**PA14_57130, Nucleotide-binding protein PA14_57130, Pseudomonas aeruginosa**

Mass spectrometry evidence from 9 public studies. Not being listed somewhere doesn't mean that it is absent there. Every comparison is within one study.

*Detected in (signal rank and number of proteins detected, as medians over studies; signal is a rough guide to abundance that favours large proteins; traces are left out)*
- cultured cells	no. 300 of 2400 (9 studies, middle half 180 to 360)
- cultured cells (Pseudomonas aeruginosa with Achromobacter xylosoxidans)	no. 380 of 840 (1 study)

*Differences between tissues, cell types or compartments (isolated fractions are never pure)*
- polyphosphate granule-enriched pellet vs whole cell lysate [Pseudomonas aeruginosa UCBPP-PA14 cells grown in minimal medium]: quantified only in Whole lysate (n=2)